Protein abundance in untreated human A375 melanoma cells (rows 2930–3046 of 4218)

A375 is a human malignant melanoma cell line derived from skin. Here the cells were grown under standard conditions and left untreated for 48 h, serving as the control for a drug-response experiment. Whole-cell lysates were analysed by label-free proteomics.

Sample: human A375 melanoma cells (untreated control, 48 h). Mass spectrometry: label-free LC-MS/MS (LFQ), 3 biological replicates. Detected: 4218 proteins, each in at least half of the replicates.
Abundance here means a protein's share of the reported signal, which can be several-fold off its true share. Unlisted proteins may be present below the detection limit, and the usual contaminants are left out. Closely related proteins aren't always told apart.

| gene | name | share (ppm) |
| --- | --- | --- |
| MRPL24 | Large ribosomal subunit protein uL24m | 17 |
| EMC7 | Endoplasmic reticulum membrane protein complex subunit 7 | 17 |
| NUDT2 | Bis(5'-nucleosyl)-tetraphosphatase [asymmetrical] | 17 |
| TIMM10 | Mitochondrial import inner membrane translocase subunit Tim10 | 17 |
| GABPA | GA-binding protein alpha chain | 17 |
| RALA | Ras-related protein Ral-A | 17 |
| SFRP1 | Secreted frizzled-related protein 1 | 17 |
| TIMM9 | Mitochondrial import inner membrane translocase subunit Tim9 | 17 |
| CCS | Copper chaperone for superoxide dismutase | 17 |
| MRPS25 | Small ribosomal subunit protein mS25 | 17 |
| MRPS34 | Small ribosomal subunit protein mS34 | 17 |
| PHF6 | PHD finger protein 6 | 17 |
| TMEM256 | Transmembrane protein 256 | 17 |
| ASAP1 | Arf-GAP with SH3 domain, ANK repeat and PH domain-containing protein 1 | 17 |
| LSM14A | Protein LSM14 homolog A | 17 |
| VAMP8 | Vesicle-associated membrane protein 8 | 17 |
| BOD1L1 | Biorientation of chromosomes in cell division protein 1-like 1 | 17 |
| CDC42BPA | Serine/threonine-protein kinase MRCK alpha | 17 |
| STAT5B | Signal transducer and activator of transcription 5B | 17 |
| RNF214 | RING finger protein 214 | 17 |
| NDUFAF3 | NADH dehydrogenase [ubiquinone] 1 alpha subcomplex assembly factor 3 | 17 |
| CMAS | N-acylneuraminate cytidylyltransferase | 17 |
| HLA-C | HLA class I histocompatibility antigen, C alpha chain | 17 |
| SDF4 | 45 kDa calcium-binding protein | 17 |
| SNIP1 | Smad nuclear-interacting protein 1 | 17 |
| KIDINS220 | Kinase D-interacting substrate of 220 kDa | 17 |
| GLTP | Glycolipid transfer protein | 17 |
| HMCES | Abasic site processing protein HMCES | 17 |
| RAI14 | Ankycorbin | 17 |
| BRCC3 | Lys-63-specific deubiquitinase BRCC36 | 17 |
| PHLDB1 | Pleckstrin homology-like domain family B member 1 | 17 |
| PSMG2 | Proteasome assembly chaperone 2 | 17 |
| HIF1AN | Hypoxia-inducible factor 1-alpha inhibitor | 17 |
| MRPS5 | Small ribosomal subunit protein uS5m | 17 |
| POGLUT2 | Protein O-glucosyltransferase 2 | 17 |
| SCAF11 | Protein SCAF11 | 17 |
| GNPDA2 | Glucosamine-6-phosphate deaminase 2 | 17 |
| ASH2L | Set1/Ash2 histone methyltransferase complex subunit ASH2 | 17 |
| TMTC3 | Protein O-mannosyl-transferase TMTC3 | 17 |
| EPHX1 | Epoxide hydrolase 1 | 17 |
| SSU72 | RNA polymerase II subunit A C-terminal domain phosphatase SSU72 | 17 |
| ECE1 | Endothelin-converting enzyme 1 | 17 |
| SPCS3 | Signal peptidase complex subunit 3 | 17 |
| TNPO2 | Transportin-2 | 17 |
| CMTR1 | Cap-specific mRNA (nucleoside-2'-O-)-methyltransferase 1 | 17 |
| SLX9 | Ribosome biogenesis protein SLX9 homolog | 16 |
| CHUK | Inhibitor of nuclear factor kappa-B kinase subunit alpha | 16 |
| URB1 | Nucleolar pre-ribosomal-associated protein 1 | 16 |
| SLU7 | Pre-mRNA-splicing factor SLU7 | 16 |
| ATG101 | Autophagy-related protein 101 | 16 |
| ACTR1B | Beta-centractin | 16 |
| FNDC3A | Fibronectin type-III domain-containing protein 3A | 16 |
| UBR1 | E3 ubiquitin-protein ligase UBR1 | 16 |
| COMMD1 | COMM domain-containing protein 1 | 16 |
| NCAPG2 | Condensin-2 complex subunit G2 | 16 |
| HPDL | 4-hydroxyphenylpyruvate dioxygenase-like protein | 16 |
| TSEN34 | tRNA-splicing endonuclease subunit Sen34 | 16 |
| LAMTOR2 | Ragulator complex protein LAMTOR2 | 16 |
| MRPS2 | Small ribosomal subunit protein uS2m | 16 |
| GPT2 | Alanine aminotransferase 2 | 16 |
| TAMM41 | Phosphatidate cytidylyltransferase, mitochondrial | 16 |
| OSBPL3 | Oxysterol-binding protein-related protein 3 | 16 |
| ERVK3-1 | Endogenous retrovirus group K3 member 1 | 16 |
| UBR7 | Putative E3 ubiquitin-protein ligase UBR7 | 16 |
| ASF1A | Histone chaperone ASF1A | 16 |
| NDUFS7 | NADH dehydrogenase [ubiquinone] iron-sulfur protein 7, mitochondrial | 16 |
| MVD | Diphosphomevalonate decarboxylase | 16 |
| RNGTT | mRNA-capping enzyme | 16 |
| DCK | Deoxycytidine kinase | 16 |
| PKN2 | Serine/threonine-protein kinase N2 | 16 |
| KIF3A | Kinesin-like protein KIF3A | 16 |
| ARAP1 | Arf-GAP with Rho-GAP domain, ANK repeat and PH domain-containing protein 1 | 16 |
| TICAM2/TMED7 | TIR domain-containing adapter molecule 2 | 16 |
| OAS3 | 2'-5'-oligoadenylate synthase 3 | 16 |
| MRPL43 | Large ribosomal subunit protein mL43 | 16 |
| NIPSNAP2 | Protein NipSnap homolog 2 | 16 |
| CKS1B | Cyclin-dependent kinases regulatory subunit 1 | 16 |
| GSPT2 | Eukaryotic peptide chain release factor GTP-binding subunit ERF3B | 16 |
| ARK2N | Protein ARK2N | 16 |
| SUN1 | SUN domain-containing protein 1 | 16 |
| RSF1 | Remodeling and spacing factor 1 | 16 |
| CMC2 | COX assembly mitochondrial protein 2 homolog | 16 |
| EIF4E2 | Eukaryotic translation initiation factor 4E type 2 | 16 |
| KIAA1217 | Sickle tail protein homolog | 16 |
| EIF1AD | Probable RNA-binding protein EIF1AD | 16 |
| DENND4C | DENN domain-containing protein 4C | 16 |
| PRPF38A | Pre-mRNA-splicing factor 38A | 16 |
| TIMM17A | Mitochondrial import inner membrane translocase subunit Tim17-A | 16 |
| CHD1L | Chromodomain-helicase-DNA-binding protein 1-like | 16 |
| MTR | Methionine synthase | 15 |
| MRPS21 | Small ribosomal subunit protein bS21m | 15 |
| KIF22 | Kinesin-like protein KIF22 | 15 |
| UFSP2 | Ufm1-specific protease 2 | 15 |
| ASCC3 | Activating signal cointegrator 1 complex subunit 3 | 15 |
| CUSTOS | Protein CUSTOS | 15 |
| GOLM1 | Golgi membrane protein 1 | 15 |
| SARM1 | NAD(+) hydrolase SARM1 | 15 |
| DNAJC17 | DnaJ homolog subfamily C member 17 | 15 |
| ERGIC1 | Endoplasmic reticulum-Golgi intermediate compartment protein 1 | 15 |
| HSPA13 | Heat shock 70 kDa protein 13 | 15 |
| CD70 | CD70 antigen | 15 |
| CFDP1 | Craniofacial development protein 1 | 15 |
| RCL1 | RNA 3'-terminal phosphate cyclase-like protein | 15 |
| PLOD2 | Procollagen-lysine,2-oxoglutarate 5-dioxygenase 2 | 15 |
| RIDA | 2-iminobutanoate/2-iminopropanoate deaminase | 15 |
| BORCS7 | BLOC-1-related complex subunit 7 | 15 |
| ATG4B | Cysteine protease ATG4B | 15 |
| UBQLN4 | Ubiquilin-4 | 15 |
| DCXR | L-xylulose reductase | 15 |
| CD55 | Complement decay-accelerating factor | 15 |
| FAM210A | Protein FAM210A | 15 |
| UBE2T | Ubiquitin-conjugating enzyme E2 T | 15 |
| TIA1 | Cytotoxic granule associated RNA binding protein TIA1 | 15 |
| PSMG3 | Proteasome assembly chaperone 3 | 15 |
| DDX10 | Probable ATP-dependent RNA helicase DDX10 | 15 |
| ATP6V1G1 | V-type proton ATPase subunit G 1 | 15 |
| ARPC1A | Actin-related protein 2/3 complex subunit 1A | 15 |